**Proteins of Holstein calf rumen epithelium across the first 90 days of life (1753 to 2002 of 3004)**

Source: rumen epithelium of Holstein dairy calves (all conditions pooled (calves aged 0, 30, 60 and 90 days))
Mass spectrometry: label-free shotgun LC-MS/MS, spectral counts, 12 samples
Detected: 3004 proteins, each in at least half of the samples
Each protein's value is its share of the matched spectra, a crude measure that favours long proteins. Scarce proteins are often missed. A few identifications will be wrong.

1753. COX7A2L Cytochrome c oxidase subunit 7A2-like, mitochondrial; 0.012%
1754. AGPAT2 1-acyl-sn-glycerol-3-phosphate acyltransferase; 0.012%
1755. CARHSP1 Calcium regulated heat stable protein 1; 0.012%
1756. ESYT2 Extended synaptotagmin-2; 0.012%
1757. SNU13 NHP2-like protein 1; 0.012%
1758. NUP62 Nuclear pore glycoprotein p62; 0.012%
1759. GALK2 N-acetylgalactosamine kinase; 0.012%
1760. RAE1 mRNA export factor; 0.012%
1761. PSMD10 26S proteasome non-ATPase regulatory subunit 10; 0.012%
1762. SKIC3 Superkiller complex protein 3; 0.012%, seen in 11 of 12
1763. PDCD4 Programmed cell death protein 4; 0.012%, seen in 11 of 12
1764. MECP2 Methyl-CpG-binding protein 2; 0.012%, seen in 7 of 12
1765. NEK7 NEK6-subfamily protein kinase; 0.012%, seen in 11 of 12
1766. AP2S1 AP-2 complex subunit sigma; 0.012%
1767. GNA13 G protein subunit alpha 13; 0.012%, seen in 10 of 12
1768. PPP1CC Serine/threonine-protein phosphatase PP1-gamma catalytic subunit; 0.012%
1769. PPP6C Serine/threonine-protein phosphatase; 0.012%
1770. PSME3 Proteasome activator complex subunit 3; 0.012%, seen in 10 of 12
1771. IDH3G Isocitrate dehydrogenase [NAD] subunit gamma, mitochondrial; 0.012%, seen in 11 of 12
1772. RCN3 Reticulocalbin-3; 0.012%, seen in 11 of 12
1773. RRAS RAS related; 0.012%
1774. SWAP70 Switch-associated protein 70; 0.012%, seen in 10 of 12
1775. UROD Uroporphyrinogen decarboxylase; 0.012%
1776. PPP2R5D PPP2R5D protein; 0.012%
1777. LGMN Legumain; 0.012%, seen in 10 of 12
1778. ADIPOQ Adiponectin; 0.012%
1779. TPPP3 Tubulin polymerization-promoting protein family member 3; 0.012%, seen in 9 of 12
1780. PRKAR1A cAMP-dependent protein kinase type I-alpha regulatory subunit; 0.012%
1781. UQCRH Cytochrome b-c1 complex subunit 6, mitochondrial; 0.012%
1782. H2AFX Histone H2A; 0.012%
1783. PADI1 protein-arginine deiminase; 0.012%, seen in 9 of 12
1784. CCN3 CCN family member 3; 0.012%, seen in 7 of 12
1785. CYB5B Cytochrome b5 type B; 0.012%
1786. COASY Bifunctional coenzyme A synthase; 0.012%
1787. NDUFA13 NADH dehydrogenase [ubiquinone] 1 alpha subcomplex subunit 13; 0.012%
1788. HMOX1 Heme oxygenase 1; 0.012%, seen in 6 of 12
1789. GMFB Glia maturation factor beta; 0.012%, seen in 11 of 12
1790. RAB1B Ras-related protein Rab-1B; 0.012%
1791. LAMTOR5 Ragulator complex protein LAMTOR5; 0.012%, seen in 11 of 12
1792. USP9X ubiquitinyl hydrolase 1; 0.012%, seen in 9 of 12
1793. TIMM8A Mitochondrial import inner membrane translocase subunit Tim8 A; 0.012%
1794. GGA1 Golgi associated, gamma adaptin ear containing, ARF binding protein 1; 0.012%, seen in 11 of 12
1795. CIAPIN1 Anamorsin; 0.012%
1796. UFC1 Ubiquitin-fold modifier-conjugating enzyme 1; 0.012%
1797. CUTA Protein CutA; 0.012%
1798. RSU1 Ras suppressor protein 1; 0.012%, seen in 11 of 12
1799. CTBP2 C-terminal-binding protein 2; 0.012%
1800. ACIN1 Apoptotic chromatin condensation inducer 1; 0.012%, seen in 8 of 12
1801. MYCBP c-Myc-binding protein; 0.012%
1802. SAR1B Small COPII coat GTPase SAR1B; 0.012%
1803. CRYL1 Lambda-crystallin homolog; 0.012%, seen in 11 of 12
1804. MAPK3 Mitogen-activated protein kinase; 0.012%
1805. GUK1 Guanylate kinase; 0.012%
1806. DNAJC7 DnaJ homolog subfamily C member 7; 0.012%, seen in 11 of 12
1807. MRPS27 Small ribosomal subunit protein mS27; 0.012%, seen in 9 of 12
1808. CATHL4 Cathelicidin-4; 0.012%, seen in 9 of 12
1809. CASK Peripheral plasma membrane protein CASK; 0.012%, seen in 11 of 12
1810. FNTA Protein farnesyltransferase/geranylgeranyltransferase type-1 subunit alpha; 0.012%, seen in 11 of 12
1811. Q27996 Lysozyme C, tracheal isozyme; 0.012%, seen in 9 of 12
1812. ISG15 Ubiquitin-like protein ISG15; 0.012%, seen in 9 of 12
1813. UGT1A4 UDP glycosyltransferase 1 family polypeptide A4; 0.012%, seen in 6 of 12
1814. PLD3 5'-3' exonuclease PLD3; 0.012%
1815. PPIF Peptidyl-prolyl cis-trans isomerase F, mitochondrial; 0.012%, seen in 11 of 12
1816. MAP3K20 Mitogen-activated protein kinase kinase kinase 20; 0.012%, seen in 10 of 12
1817. SLC26A3 Solute carrier family 26 member 3; 0.012%, seen in 7 of 12
1818. YBX3 Y-box binding protein 3; 0.012%, seen in 11 of 12
1819. CZIB CXXC motif containing zinc binding protein; 0.012%, seen in 11 of 12
1820. DNAJC8 DnaJ homolog subfamily C member 8; 0.012%, seen in 9 of 12
1821. PDLIM7 PDZ and LIM domain protein 7; 0.012%
1822. IRF6 Interferon regulatory factor 6; 0.011%, seen in 11 of 12
1823. UBE2M NEDD8-conjugating enzyme Ubc12; 0.011%
1824. HDHD2 Haloacid dehalogenase-like hydrolase domain-containing protein 2; 0.011%
1825. PBXIP1 Pre-B-cell leukemia transcription factor-interacting protein 1; 0.011%, seen in 11 of 12
1826. HIKESHI Protein Hikeshi; 0.011%
1827. ZC3H15 Zinc finger CCCH domain-containing protein 15; 0.011%, seen in 11 of 12
1828. CAVIN2 SDPR protein; 0.011%, seen in 11 of 12
1829. ARMC10 Armadillo repeat containing 10; 0.011%
1830. MCEE Methylmalonyl-CoA epimerase, mitochondrial; 0.011%
1831. SPR Sepiapterin reductase; 0.011%
1832. PHPT1 14 kDa phosphohistidine phosphatase; 0.011%
1833. DDX42 RNA helicase; 0.011%, seen in 9 of 12
1834. NECTIN4 Nectin-4; 0.011%, seen in 11 of 12
1835. ATOX1 Copper transport protein ATOX1; 0.011%
1836. MARK2 Serine/threonine-protein kinase MARK2; 0.011%
1837. TIAL1 Nucleolysin TIAR; 0.011%
1838. DAD1 Dolichyl-diphosphooligosaccharide--protein glycosyltransferase subunit DAD1; 0.011%
1839. SCLY Selenocysteine lyase; 0.011%, seen in 11 of 12
1840. TMA7 Translation machinery-associated protein 7; 0.011%
1841. AQP5 Aquaporin 5; 0.011%
1842. RBM8A RNA-binding protein 8A; 0.011%
1843. WDR82 WD repeat-containing protein 82; 0.011%
1844. EIF2B4 Translation initiation factor eIF2B subunit delta; 0.011%, seen in 11 of 12
1845. DCTN4 Dynactin subunit 4; 0.011%
1846. GLTP Glycolipid transfer protein; 0.011%
1847. NPLOC4 NPL4 homolog, ubiquitin recognition factor; 0.011%, seen in 11 of 12
1848. ARSB ARSB protein; 0.011%, seen in 11 of 12
1849. LOC534181 5'-nucleotidase; 0.011%, seen in 9 of 12
1850. ACSS2 Propionate--CoA ligase; 0.011%, seen in 8 of 12
1851. USP10 Ubiquitin carboxyl-terminal hydrolase 10; 0.011%
1852. CHID1 Chitinase domain-containing protein 1; 0.011%, seen in 11 of 12
1853. GCNT3 Beta-1,3-galactosyl-O-glycosyl-glycoprotein beta-1,6-N-acetylglucosaminyltransferase 3; 0.011%, seen in 9 of 12
1854. MRPS22 Small ribosomal subunit protein mS22; 0.011%, seen in 9 of 12
1855. SURF1 SURF1-like protein; 0.011%, seen in 11 of 12
1856. DNAJB11 DnaJ homolog subfamily B member 11; 0.011%, seen in 9 of 12
1857. PLVAP Plasmalemma vesicle associated protein; 0.011%
1858. MRPS6 Small ribosomal subunit protein bS6m; 0.011%, seen in 9 of 12
1859. RELA RELA proto-onco, NF-kB subunit; 0.011%
1860. HERC4 Probable E3 ubiquitin-protein ligase HERC4; 0.011%
1861. NCLN BOS complex subunit NCLN; 0.011%, seen in 10 of 12
1862. HINT2 Adenosine 5'-monophosphoramidase HINT2; 0.011%, seen in 11 of 12
1863. ESYT1 Extended synaptotagmin-1; 0.011%
1864. LIN7C Protein lin-7 homolog C; 0.011%
1865. UFD1 Ubiquitin recognition factor in ER-associated degradation protein 1; 0.011%
1866. LSM6 U6 snRNA-associated Sm-like protein LSm6; 0.011%
1867. CBX1 Chromobox 1; 0.011%
1868. SYPL1 Synaptophysin like 1; 0.011%
1869. HSPA6 Heat shock 70 kDa protein 6; 0.011%
1870. EIF2B3 Translation initiation factor eIF2B subunit gamma; 0.011%, seen in 10 of 12
1871. U2AF1 Splicing factor U2AF 35 kDa subunit; 0.011%, seen in 11 of 12
1872. SRSF3 Serine/arginine-rich splicing factor 3; 0.011%
1873. PPP3R1 Calcineurin subunit B type 1; 0.011%, seen in 11 of 12
1874. CHMP2A Charged multivesicular body protein 2A; 0.011%
1875. STXBP3 Syntaxin-binding protein 3; 0.011%, seen in 11 of 12
1876. RPL22 Large ribosomal subunit protein eL22; 0.011%
1877. VPS28 Vacuolar protein sorting-associated protein 28 homolog; 0.011%, seen in 11 of 12
1878. C9 Complement component C9; 0.011%, seen in 10 of 12
1879. IGF2BP2 Insulin-like growth factor 2 mRNA-binding protein 2; 0.011%, seen in 11 of 12
1880. SAFB2 Scaffold attachment factor B2; 0.011%, seen in 11 of 12
1881. GPX4 Phospholipid hydroperoxide glutathione peroxidase; 0.011%
1882. AIP AH receptor-interacting protein; 0.011%, seen in 11 of 12
1883. RBM47 RNA-binding protein 47; 0.011%, seen in 8 of 12
1884. SBSN Suprabasin; 0.011%, seen in 11 of 12
1885. GBA1 Lysosomal acid glucosylceramidase; 0.011%
1886. TMEM40 Transmembrane protein 40; 0.011%, seen in 10 of 12
1887. ALCAM CD166 antigen; 0.011%, seen in 6 of 12
1888. SIRT6 NAD-dependent protein deacylase sirtuin-6; 0.011%, seen in 8 of 12
1889. SPLUNC2A Short palate, lung and nasal epithelium carcinoma-associated protein 2A; 0.011%, seen in 7 of 12
1890. CATHL2 Cathelicidin-2; 0.011%, seen in 8 of 12
1891. KRT36 Keratin 36; 0.011%, seen in 7 of 12
1892. SEC11A Signal peptidase complex catalytic subunit SEC11A; 0.011%
1893. MLYCD Malonyl-CoA decarboxylase, mitochondrial; 0.011%, seen in 9 of 12
1894. PECR Peroxisomal trans-2-enoyl-CoA reductase; 0.01%, seen in 11 of 12
1895. COQ9 Ubiquinone biosynthesis protein COQ9, mitochondrial; 0.01%
1896. CELF1 CUGBP Elav-like family member 1; 0.01%, seen in 11 of 12
1897. PMM2 Phosphomannomutase 2; 0.01%
1898. EPHA1 Ephrin type-A receptor 1; 0.01%, seen in 10 of 12
1899. LSM8 U6 snRNA-associated Sm-like protein LSm8; 0.01%
1900. PTPN11 Tyrosine-protein phosphatase non-receptor type; 0.01%
1901. GHITM Growth hormone inducible transmembrane protein; 0.01%
1902. ACTR10 Actin-related protein 10; 0.01%, seen in 11 of 12
1903. CUL2 Cullin-2; 0.01%, seen in 10 of 12
1904. RANBP3 Ran-binding protein 3; 0.01%, seen in 11 of 12
1905. GSK3B Glycogen synthase kinase-3 beta; 0.01%
1906. CRIP1 Cysteine-rich protein 1; 0.01%
1907. YTHDF3 YTH domain-containing family protein; 0.01%, seen in 11 of 12
1908. RDH11 NADP-retinol dehydrogenase; 0.01%
1909. MSRA Mitochondrial peptide methionine sulfoxide reductase; 0.01%, seen in 8 of 12
1910. PFDN2 Prefoldin subunit 2; 0.01%
1911. MAGOHB Protein mago nashi homolog 2; 0.01%
1912. SRM Spermidine synthase; 0.01%
1913. PLOD1 Procollagen-lysine,2-oxoglutarate 5-dioxygenase 1; 0.01%
1914. COPS7A COP9 signalosome subunit 7A; 0.01%, seen in 11 of 12
1915. PPFIBP1 PPFIA binding protein 1; 0.01%
1916. PROCR Endothelial protein C receptor; 0.01%, seen in 11 of 12
1917. HAT1 Histone acetyltransferase type B catalytic subunit; 0.01%
1918. GALM Galactose mutarotase; 0.01%
1919. MIX23 Protein MIX23; 0.01%
1920. CA1 Carbonic anhydrase 1; 0.01%, seen in 10 of 12
1921. GNG12 Guanine nucleotide-binding protein G(I)/G(S)/G(O) subunit gamma-12; 0.01%
1922. SNRNP40 U5 small nuclear ribonucleoprotein 40 kDa protein; 0.01%, seen in 11 of 12
1923. OSGEP tRNA N6-adenosine threonylcarbamoyltransferase; 0.01%, seen in 11 of 12
1924. CNOT1 CCR4-NOT transcription complex subunit 1; 0.01%, seen in 10 of 12
1925. CD59 CD59 glycoprotein; 0.01%, seen in 11 of 12
1926. TPD52 Tumor protein D52; 0.01%, seen in 11 of 12
1927. PRPF6 Pre-mRNA-processing factor 6; 0.01%
1928. EEF1E1 Eukaryotic translation elongation factor 1 epsilon-1; 0.01%, seen in 11 of 12
1929. DAP3 Small ribosomal subunit protein mS29; 0.01%, seen in 9 of 12
1930. MPDU1 Mannose-P-dolichol utilization defect 1 protein; 0.01%
1931. IGF2BP3 Insulin like growth factor 2 mRNA binding protein 3; 0.01%, seen in 11 of 12
1932. COL4A6 Collagen type IV alpha 6 chain; 0.01%, seen in 6 of 12
1933. THY1 Thy-1 membrane glycoprotein; 0.01%
1934. PSPH Phosphoserine phosphatase; 0.01%, seen in 7 of 12
1935. FADD FAS-associated death domain protein; 0.01%, seen in 11 of 12
1936. PDHX Pyruvate dehydrogenase protein X component; 0.01%
1937. SFXN3 Sideroflexin-3; 0.01%, seen in 8 of 12
1938. VAMP8 Vesicle-associated membrane protein 8; 0.01%
1939. BIN1 Myc box-dependent-interacting protein 1; 0.01%, seen in 10 of 12
1940. FIS1 Mitochondrial fission 1 protein; 0.01%
1941. LNPEP Leucyl-cystinyl aminopeptidase; 0.0099%
1942. DHFR Dihydrofolate reductase; 0.0099%
1943. VPS25 Vacuolar protein-sorting-associated protein 25; 0.0099%
1944. IPO4 Importin 4; 0.0099%
1945. SNRPA1 Small nuclear ribonucleoprotein polypeptide A'; 0.0099%
1946. NQO2 Ribosyldihydronicotinamide dehydrogenase [quinone]; 0.0099%, seen in 11 of 12
1947. PPM1A Protein phosphatase 1A; 0.0099%, seen in 11 of 12
1948. TSN Translin; 0.0099%
1949. RPA2 Replication protein A 32 kDa subunit; 0.0099%
1950. TBCD Tubulin-specific chaperone D; 0.0099%, seen in 9 of 12
1951. PCNP PEST proteolytic signal-containing nuclear protein; 0.0098%
1952. AGT Angiotensinogen; 0.0098%, seen in 7 of 12
1953. DERA Deoxyribose-phosphate aldolase; 0.0098%
1954. TRA2B Transformer-2 protein homolog beta; 0.0098%, seen in 10 of 12
1955. RTCA RNA 3'-terminal phosphate cyclase; 0.0098%
1956. AP1S1 AP-1 complex subunit sigma-1A; 0.0098%
1957. RAD21 Double-strand-break repair protein rad21 homolog; 0.0098%, seen in 11 of 12
1958. ABI3BP ABI family member 3 binding protein; 0.0098%, seen in 10 of 12
1959. SPON1 Spondin-1; 0.0098%, seen in 10 of 12
1960. WDR77 Methylosome protein WDR77; 0.0098%, seen in 11 of 12
1961. SNAP23 Synaptosomal-associated protein; 0.0098%
1962. TP63 Tumor protein 63 (p63); 0.0098%, seen in 10 of 12
1963. A0ABI0P1R2 DIAPH1 protein; 0.0098%, seen in 11 of 12
1964. IAH1 Isoamyl acetate-hydrolyzing esterase 1 homolog; 0.0097%, seen in 11 of 12
1965. NIT2 Omega-amidase NIT2; 0.0097%
1966. GNL1 Guanine nucleotide-binding protein-like 1; 0.0097%, seen in 9 of 12
1967. ARFIP1 ADP ribosylation factor interacting protein 1; 0.0097%, seen in 10 of 12
1968. ATP5MK ATP synthase F(0) complex subunit k, mitochondrial; 0.0097%
1969. ATP5MF ATP synthase F(0) complex subunit f, mitochondrial; 0.0097%
1970. GNAI1 Guanine nucleotide-binding protein G(i) subunit alpha-1; 0.0096%
1971. CBX5 Chromobox 5; 0.0096%, seen in 7 of 12
1972. ABCB1 ATP binding cassette subfamily B member 1; 0.0096%, seen in 7 of 12
1973. ABCF2 ATP-binding cassette sub-family F member 2; 0.0096%, seen in 10 of 12
1974. Q2KIT0 Protein HP-20 homolog; 0.0095%, seen in 8 of 12
1975. TCERG1 Transcription elongation regulator 1; 0.0095%, seen in 11 of 12
1976. RTN3 Reticulon-3; 0.0095%
1977. PFKP ATP-dependent 6-phosphofructokinase; 0.0095%, seen in 9 of 12
1978. MT2A Metallothionein-2; 0.0095%
1979. MRPS17 Small ribosomal subunit protein uS17m; 0.0095%, seen in 9 of 12
1980. ATP6V1B1 V-type proton ATPase subunit B, kidney isoform; 0.0094%
1981. FBLN2 Fibulin-2; 0.0094%
1982. LZIC Protein LZIC; 0.0094%
1983. ABCD3 ATP binding cassette subfamily D member 3; 0.0094%, seen in 8 of 12
1984. DDX18 ATP-dependent RNA helicase; 0.0094%
1985. SH3GLB2 Endophilin-B2; 0.0094%, seen in 11 of 12
1986. GIT1 GIT ArfGAP 1; 0.0094%, seen in 9 of 12
1987. CHTOP Chromatin target of PRMT1 protein; 0.0094%
1988. SNX18 Sorting nexin; 0.0093%
1989. IK IK cytokine; 0.0093%, seen in 10 of 12
1990. ITM2B Integral membrane protein 2B; 0.0093%
1991. ATP1B1 Sodium/potassium-transporting ATPase subunit beta; 0.0093%, seen in 11 of 12
1992. FKBP11 Peptidyl-prolyl cis-trans isomerase FKBP11; 0.0093%
1993. LOC511695 Serpin domain-containing protein; 0.0093%, seen in 10 of 12
1994. USP39 Ubiquitin carboxyl-terminal hydrolase 39; 0.0093%, seen in 10 of 12
1995. RABGGTA Geranylgeranyl transferase type-2 subunit alpha; 0.0093%
1996. NPTN Neuroplastin; 0.0093%
1997. PARVA Parvin alpha; 0.0093%, seen in 10 of 12
1998. UBE2D2 Ubiquitin-conjugating enzyme E2 D2; 0.0093%
1999. CSNK1D Casein kinase I isoform delta; 0.0093%
2000. RPE Ribulose-phosphate 3-epimerase; 0.0093%, seen in 11 of 12
2001. DYNLL2 Dynein light chain 2, cytoplasmic; 0.0092%
2002. GYG1 glycogenin glucosyltransferase; 0.0092%, seen in 8 of 12